Tgoln1 – Trans-Golgi network integral membrane protein 1, Mus musculus [Q62313]

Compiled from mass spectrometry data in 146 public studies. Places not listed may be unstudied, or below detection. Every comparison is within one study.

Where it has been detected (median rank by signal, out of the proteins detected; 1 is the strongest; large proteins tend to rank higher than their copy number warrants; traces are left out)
  colon epithelium (Mus musculus with Citrobacter rodentium): no. 420 of 6300 (1 study)
  colon epithelial cells: no. 620 of 6800 (3 studies, 320 to 3200)
  cerebrospinal fluid: no. 570 of 1900 (3 studies, 430 to 630)
  intestinal epithelial cells: no. 1300 of 7300 (1 study)
  ML-1 cells: no. 1300 of 7000 (1 study)
  sublingual gland: no. 1000 of 3900 (1 study)
  astrocytes: no. 1400 of 6200 (1 study)
  mast cells: no. 1500 of 6600 (1 study)
  colon: no. 1600 of 6100 (6 studies, 1200 to 1600)
  brain endothelial cells: no. 1400 of 5200 (2 studies, 870 to 2000)
  mini-oocytes: no. 1600 of 6000 (1 study)
  brown adipose tissue: no. 1600 of 6000 (5 studies, 1600 to 3100)
  submandibular gland: no. 1300 of 3900 (1 study)
  dorsal root ganglion: no. 1900 of 7900 (3 studies, 1600 to 3100)
  kidney glomerulus: no. 2300 of 8800 (1 study)
  intestine: no. 2200 of 7800 (2 studies, 2100 to 2400)
  retina: no. 2400 of 7500 (2 studies, 1900 to 2900)
  pancreas: no. 2400 of 7400 (2 studies, 1400 to 3500)
  gonadal white adipocytes: no. 2500 of 7600 (1 study)
  adipose tissue: no. 2400 of 6500 (1 study)
  kidney: no. 2500 of 6700 (7 studies, 1400 to 3700)
  cultured hippocampal neurons: no. 2000 of 4400 (1 study)
  gastric epithelial cells: no. 2000 of 4400 (1 study)
  hepatocytes: no. 2600 of 6600 (3 studies, 1300 to 4200)
  B16-F10 cells: no. 2700 of 7400 (1 study)
  visceral adipose tissue: no. 3100 of 8700 (1 study)
  subcutaneous adipose tissue: no. 2600 of 6200 (2 studies, 2400 to 2800)
  morula: no. 1900 of 3300 (1 study)
  blood plasma: no. 1600 of 2400 (1 study)
  muscle: no. 2100 of 3500 (1 study)
  NIH-3T3 cells: no. 3000 of 6800 (1 study)
  forebrain excitatory neurons: no. 2500 of 4700 (1 study)
  aorta: no. 2600 of 4800 (1 study)
  thoracic aorta: no. 3400 of 7900 (1 study)
  pancreatic cancer cells: no. 3200 of 7100 (1 study)
  liver: no. 2900 of 5700 (33 studies, middle half 2200 to 3800)
  pancreatic islets: no. 3600 of 8500 (2 studies, 3500 to 3700)
  brain: no. 3400 of 7600 (7 studies, 2000 to 5100)
  paw skin: no. 3300 of 6900 (2 studies, 2500 to 4000)
  thalamus: no. 3800 of 8800 (1 study)
  muscle-tendon junction: no. 2400 of 3400 (1 study)
  tenocytes: no. 3200 of 6200 (1 study)
  Th17 cells: no. 3200 of 6000 (1 study)
  testis: no. 4100 of 9500 (2 studies, 3900 to 4300)
  heart left ventricle: no. 3000 of 5100 (2 studies, 2900 to 3000)
  bEnd.3 cells: no. 3100 of 5300 (2 studies, 2700 to 3500)
  IMG microglial cells: no. 3800 of 7700 (2 studies, 3400 to 4200)
  lung: no. 3700 of 7300 (8 studies, middle half 2600 to 4200)
  cerebellum: no. 3600 of 7000 (2 studies, 2800 to 4500)
  fibroblasts: no. 3900 of 7900 (1 study)
  microglia: no. 4000 of 8000 (2 studies, 3800 to 4200)
  ovary: no. 3800 of 6900 (2 studies, 3700 to 3900)
  calvaria: no. 3100 of 4600 (1 study)
  femur: no. 3700 of 6200 (1 study)
  cerebral cortex: no. 4400 of 8600 (1 study)
  small intestine epithelium: no. 3300 of 4900 (1 study)
  pelvis: no. 3700 of 6100 (1 study)
  heart: no. 3700 of 6000 (3 studies, 2000 to 4700)
  somites: no. 4400 of 7800 (1 study)
  posterior presomitic mesoderm: no. 4500 of 7800 (1 study)
  C2C12 cells: no. 4400 of 7200 (1 study)
  hypothalamus: no. 4300 of 6700 (2 studies, 3700 to 4900)
  glomeruli: no. 5200 of 9700 (1 study)
  spinal cord macrophages: no. 4900 of 8400 (1 study)
  forearm bone: no. 4300 of 6400 (1 study)
  embryonic fibroblasts: no. 4800 of 7600 (4 studies, 3700 to 5500)
  kidney tubules: no. 4500 of 6600 (1 study)
  MIN6 cells: no. 5000 of 8300 (1 study)
  spleen: no. 5100 of 8300 (3 studies, 2200 to 5800)
  Hepa 1-6 cells: no. 4900 of 7800 (1 study)
  anterior presomitic mesoderm: no. 5400 of 7800 (1 study)

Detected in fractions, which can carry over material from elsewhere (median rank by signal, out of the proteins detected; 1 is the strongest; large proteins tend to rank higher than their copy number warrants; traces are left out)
  mesothelial cells, membranes: no. 980 of 6000 (1 study)
  small intestinal epithelial cells, membranes: no. 1700 of 6400 (1 study)

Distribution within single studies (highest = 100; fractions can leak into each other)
  dorsal root ganglion 100, paw skin 62, dorsal spinal cord 39

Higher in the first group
  primary B cells from mouse lymph nodes, activated in culture | LPS + IL-4 stimulation vs naive | 4.5x (n=3)
  primary B cells from mouse lymph nodes | activated vs naive | 12x (n=3)
  CD19+ B cells sorted from lymph nodes of adult C57BL/6 mice | LPS and IL-4 (24 h) vs naive | 6.5x (n=3)
  cytoplasmic fraction of bone marrow cells from INR leukemic mice co-cultured with bone marrow endothelial cells | Compound 27 Elovl1 inhibitor (5 days) vs vehicle | 1.6x (n=3)
  cultured Kras-driven mouse cancer cells (PMXS vector control line) | 24 h starvation vs untreated | 1.5x (n=3)
  primary CD4+ T cells from mice transduced with an empty vector | CD3/CD28 activation for 24 h vs non-stimulated, empty vector | 1.9x (n=4)
  primary CD4+ T cells from mice transduced with an empty vector | CD3/CD28 activation for 48 h vs non-stimulated, empty vector | 2.3x (n=4)
  CD8+ T cells from wild-type mice | CD3/CD28 stimulation for 48 h vs not stimulated, Foxk1 knockout | 2.4x (n=4)
  EpCAM+ colonic epithelial cells sorted from distal colon of C57BL/6 mice | CRM12 C. rodentium-attached cells (6 dpi) vs uninfected | 1.4x (n=3)
  mouse embryonic fibroblasts and early iPSC colonies during reprogramming with Yamanaka factors | CYLD-deficient vs wild-type, day 3 of reprogramming | 2.6x (n=3)
  mouse embryonic fibroblasts and early iPSC colonies during reprogramming with Yamanaka factors | CYLD-deficient vs wild-type, day 4 of reprogramming | 2.7x (n=3)
  TRF2ts Trf2-/-;p53-/- mouse embryonic fibroblasts | LB100 vs control shRNA without drug, both after 3 h telomere uncapping at 37 °C | 1.8x (n=3)
  mouse Hepa1-6 hepatoma cells | 6-AN/Cys@ZIF-8 (24 h) vs untreated | 2.6x (n=4)
  kidney of adult male C57BL/6 mice | sepsis-associated acute kidney injury vs sepsis without kidney injury, both 24 h after LPS | 1.8x (n=6)
  kidney of male mice | ischemia-reperfusion injury vs sham, both on control diet | 2x (n=3)
  liver of C57BL/6N-background mice | Apc/Smad4 intestinal cancer cachexia vs wild-type littermates, females | 1.4x (n=2)
  liver of BALB/c nude mice | SEKI melanoma xenograft cachexia vs tumour-free controls, females | 1.5x (n=2)
  liver of BALB/c nude mice | SEKI melanoma xenograft cachexia vs tumour-free controls, males | 1.5x (n=2)
  liver of mice | liver-specific Lonp1 knockout vs wild type | 2x (n=3)
  quiescent primary lung fibroblasts from mice, grown to confluence in culture | 450 mOsm/l medium vs 350 mOsm/l control, both at 37 °C | 1.5x (n=2)
  mouse embryonic fibroblast (MEF) cells | osmotic stress (sucrose 450 mosm/L, 24 h) vs control medium, both mock transfected | 7x (n=5)
  mouse embryonic fibroblast (MEF) cells | osmotic stress (sucrose 450 mosm/L, 24 h) vs control medium, both Bpgm knockdown | 7.5x (n=5)
  oocyte-like cells (mini-oocytes) induced in culture from mouse embryonic stem cells vs fully grown oocytes collected from ovaries of mice | 4F mini-oocytes (day 21) vs in vivo fully grown oocytes | 9x (n=3)
  oocyte-like cells (mini-oocytes) induced in culture from mouse embryonic stem cells vs fully grown oocytes collected from ovaries of mice | 8F mini-oocytes (day 21) vs in vivo fully grown oocytes | 8.1x (n=3)
  small intestinal crypts of young mice | dietary restriction vs ad libitum feeding | 1.9x (n=4)
  subcutaneous white adipose tissue of male C57BL/6J mice | cold (5 °C) vs thermoneutral (30 °C), 3 weeks | 1.8x (n=5)
  murine T cells | hypoxia vs normoxia, wild type | 2.1x (n=4)

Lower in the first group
  primary B cells from mouse lymph nodes | MYCi361 vs untreated, both activated | 2.2x (n=3)
  bone marrow-derived macrophages differentiated in vitro with M-CSF from C57BL/6J mice | LPS (10 ng/ml, 24 h) vs untreated | 1.8x (n=4)
  medium conditioned for 24 h by gonadal white adipose tissue adipocytes from high-fat-diet-fed mice | medium from Atg7 knockout adipocytes vs medium from wild type adipocytes, both on high-fat diet | 2.8x (n=4)
  quiescent primary lung fibroblasts from mice, grown to confluence in culture | 32 °C vs 37 °C, both in 350 mOsm/l medium | 1.7x (n=2)
  oocytes isolated from mouse ovaries | postnatal day 15 vs day 10 | 1.6x (n=6)
  paw skin (dermis and epidermis) of C57BL/6J mice | 14-week-old vs 4-week-old females | 1.5x (n=4)

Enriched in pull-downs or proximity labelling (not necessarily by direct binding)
  streptavidin pull-downs of biotinylated proteins from cortex of adult mice with astrocyte-specific AAV expression | astrocyte TurboID pull-down vs tdTomato control pull-down, both PBS-injected | 7.2x (n=3)
  streptavidin pull-downs of biotinylated proteins from cortex of adult mice with astrocyte-specific AAV expression | astrocyte TurboID pull-down vs tdTomato control pull-down, both LPS-injected | quantified only in TurboID LPS (n=3)
  streptavidin pull-downs from brainstem of adult mice | TH-Cre;Rosa26-TurboID biotinylated-protein pull-down vs wild-type without TurboID | quantified only in TurboID mice (n=3)
  streptavidin pull-downs from L3-L5 dorsal root ganglia of adult mice fed biotin water | Advillin-Cre TurboID vs Cre-negative control, both given biotin water | 6.4x (n=8)

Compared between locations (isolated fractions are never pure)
  Mus musculus | brain capillary fraction vs whole brain lysate | 3.4x higher (n=4)
  Mus musculus | GFP-positive interneurons vs GFP-negative cells, both sham | 2.4x higher (n=6)
  Mus musculus | dorsal spinal cord vs dorsal root ganglia | 2.5x lower (n=6)
  Mus musculus | kidney vs brain | 1.4x higher (n=2)
  Mus musculus nuclear extract | kidney vs liver, ZT4 | 1.8x higher (n=3)
  Mus musculus | liver vs brain | 1.4x higher (n=2)

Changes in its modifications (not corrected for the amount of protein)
  S117 phosphorylation (Q62313): quiescent primary lung fibroblasts from mice, grown to confluence in culture | 450 mOsm/l medium vs 350 mOsm/l control, both at 37 °C | 1.5x higher (n=2)
  S179 O-GalNAc glycosylation (Q62313): submandibular gland of six-month-old female mice | Galnt3 knockout vs wild type | 1.6x lower (n=2)
  S182 O-GalNAc glycosylation (Q62313): submandibular gland of six-month-old female mice | Galnt3 knockout vs wild type | 2.1x lower (n=2)
  S210 phosphorylation (Q62313): mouse 3T3-L1 adipocytes differentiated in culture | chronic insulin vs untreated, both insulin-stimulated | 1.9x higher (n=4)
  S210 phosphorylation (Q62313): mouse 3T3-L1 adipocytes differentiated in culture | dexamethasone vs untreated, both insulin-stimulated | 1.6x lower (n=4)
  S210 phosphorylation (Q62313): mouse 3T3-L1 adipocytes differentiated in culture | dexamethasone vs untreated, both unstimulated | 1.7x lower (n=4)
  S210 phosphorylation (Q62313): mouse embryonic stem cells (E14TG2a) differentiated towards epiblast-like cells | 72 h of epiblast-like cell induction vs untreated | 2.2x higher (n=4)
  S210 O-GalNAc glycosylation (Q62313): submandibular gland of six-month-old male mice | Galnt3 knockout vs wild type | 1.5x lower (n=2)
  S230 phosphorylation (Q62313): mouse 3T3-L1 adipocytes differentiated in culture | dexamethasone vs untreated, both insulin-stimulated | 1.8x lower (n=4)
  S230 phosphorylation (Q62313): mouse 3T3-L1 adipocytes differentiated in culture | TNF vs untreated, both insulin-stimulated | 1.7x higher (n=4)
  S230 phosphorylation (Q62313): mouse 3T3-L1 adipocytes differentiated in culture | dexamethasone vs untreated, both unstimulated | 2x lower (n=4)
  S230 phosphorylation (Q62313): mouse 3T3-L1 adipocytes differentiated in culture | TNF vs untreated, both unstimulated | 1.6x higher (n=4)
  S230 O-GalNAc glycosylation (Q62313): submandibular gland of six-month-old female mice | Galnt3 knockout vs wild type | 1.7x lower (n=2)
  S230 O-GalNAc glycosylation (Q62313): submandibular gland of six-month-old male mice | Galnt3 knockout vs wild type | 1.7x lower (n=2)
  S231 phosphorylation (Q62313): mouse 3T3-L1 adipocytes differentiated in culture | chronic insulin vs untreated, both insulin-stimulated | 2x higher (n=4)
  S231 phosphorylation (Q62313): mouse 3T3-L1 adipocytes differentiated in culture | dexamethasone vs untreated, both insulin-stimulated | 2.9x lower (n=4)
  S231 phosphorylation (Q62313): mouse 3T3-L1 adipocytes differentiated in culture | dexamethasone vs untreated, both unstimulated | 3.3x lower (n=4)
  S231 O-GalNAc glycosylation (Q62313): submandibular gland of six-month-old male mice | Galnt3 knockout vs wild type | 1.3x lower (n=2)
  S266 O-GalNAc glycosylation (Q62313): submandibular gland of six-month-old female mice | Galnt3 knockout vs wild type | 1.5x lower (n=2)
  S267 phosphorylation (Q62313): mouse 3T3-L1 adipocytes differentiated in culture | chronic insulin vs untreated, both insulin-stimulated | 1.8x higher (n=4)
  S267 phosphorylation (Q62313): mouse 3T3-L1 adipocytes differentiated in culture | dexamethasone vs untreated, both insulin-stimulated | 2.8x lower (n=4)
  S267 phosphorylation (Q62313): mouse 3T3-L1 adipocytes differentiated in culture | dexamethasone vs untreated, both unstimulated | 2.5x lower (n=4)
  S267 O-GalNAc glycosylation (Q62313): submandibular gland of six-month-old female mice | Galnt3 knockout vs wild type | 2x lower (n=2)
  S268 O-GalNAc glycosylation (Q62313): submandibular gland of six-month-old male mice | Galnt3 knockout vs wild type | 1.4x higher (n=2)
  S28 phosphorylation (Q62313): mouse 3T3-L1 adipocytes differentiated in culture | chronic insulin vs untreated, both insulin-stimulated | 1.6x higher (n=4)
  S28 phosphorylation (Q62313): mouse 3T3-L1 adipocytes differentiated in culture | dexamethasone vs untreated, both insulin-stimulated | 2.1x lower (n=4)
  S28 phosphorylation (Q62313): mouse 3T3-L1 adipocytes differentiated in culture | TNF vs untreated, both insulin-stimulated | 1.7x higher (n=4)
  S28 phosphorylation (Q62313): mouse 3T3-L1 adipocytes differentiated in culture | dexamethasone vs untreated, both unstimulated | 2x lower (n=4)
  S43 O-GalNAc glycosylation (Q62313): submandibular gland of six-month-old male mice | Galnt3 knockout vs wild type | 1.8x lower (n=2)
  S79 O-GalNAc glycosylation (Q62313): submandibular gland of six-month-old female mice | Galnt3 knockout vs wild type | 1.7x lower (n=2)
  S79 O-GalNAc glycosylation (Q62313): submandibular gland of six-month-old male mice | Galnt3 knockout vs wild type | 1.7x lower (n=2)
  T131 O-GalNAc glycosylation (Q62313): submandibular gland of six-month-old female mice | Galnt3 knockout vs wild type | 3.3x lower (n=2)
  T131 O-GalNAc glycosylation (Q62313): submandibular gland of six-month-old male mice | Galnt3 knockout vs wild type | 2.3x lower (n=2)
  T138 phosphorylation (Q62313): mouse 3T3-L1 adipocytes differentiated in culture | insulin (100 nM, 10 min) vs no insulin, in MPQ-treated cells | 13x higher (n=4)
  T146 O-GalNAc glycosylation (Q62313): submandibular gland of six-month-old female mice | Galnt3 knockout vs wild type | 2.8x lower (n=2)
  T146 O-GalNAc glycosylation (Q62313): submandibular gland of six-month-old male mice | Galnt3 knockout vs wild type | 2.3x lower (n=2)
  T178 O-GalNAc glycosylation (Q62313): submandibular gland of six-month-old female mice | Galnt3 knockout vs wild type | 1.5x lower (n=2)
  T178 O-GalNAc glycosylation (Q62313): submandibular gland of six-month-old male mice | Galnt3 knockout vs wild type | 2.3x lower (n=2)
  T208 O-GalNAc glycosylation (Q62313): submandibular gland of six-month-old female mice | Galnt3 knockout vs wild type | 1.4x lower (n=2)
  T208 O-GalNAc glycosylation (Q62313): submandibular gland of six-month-old male mice | Galnt3 knockout vs wild type | 1.6x lower (n=2)
  T213 phosphorylation (Q62313): mouse 3T3-L1 adipocytes differentiated in culture | dexamethasone vs untreated, both insulin-stimulated | 1.5x lower (n=4)
  T234 O-GalNAc glycosylation (Q62313): submandibular gland of six-month-old male mice | Galnt3 knockout vs wild type | 1.4x lower (n=2)
  T239 phosphorylation (Q62313): mouse 3T3-L1 adipocytes differentiated in culture | dexamethasone vs untreated, both insulin-stimulated | 3.2x lower (n=4)
  T239 phosphorylation (Q62313): mouse 3T3-L1 adipocytes differentiated in culture | TNF vs untreated, both insulin-stimulated | 1.5x higher (n=4)
  T239 phosphorylation (Q62313): mouse 3T3-L1 adipocytes differentiated in culture | antimycin A vs untreated, both insulin-stimulated | 1.5x higher (n=4)
  T239 phosphorylation (Q62313): mouse 3T3-L1 adipocytes differentiated in culture | dexamethasone vs untreated, both unstimulated | 4.4x lower (n=4)
  T247 phosphorylation (Q62313): mouse 3T3-L1 adipocytes differentiated in culture | chronic insulin vs untreated, both insulin-stimulated | 1.7x higher (n=4)
  T44 O-GalNAc glycosylation (Q62313): submandibular gland of six-month-old female mice | Galnt3 knockout vs wild type | 1.8x higher (n=2)
  T44 O-GalNAc glycosylation (Q62313): submandibular gland of six-month-old male mice | Galnt3 knockout vs wild type | 3.1x higher (n=2)
  T73 O-GalNAc glycosylation (Q62313): submandibular gland of six-month-old female mice | Galnt3 knockout vs wild type | 1.8x lower (n=2)
  T73 O-GalNAc glycosylation (Q62313): submandibular gland of six-month-old male mice | Galnt3 knockout vs wild type | 21x lower (n=2)
  T88 O-GalNAc glycosylation (Q62313): submandibular gland of six-month-old female mice | Galnt3 knockout vs wild type | 1.8x lower (n=2)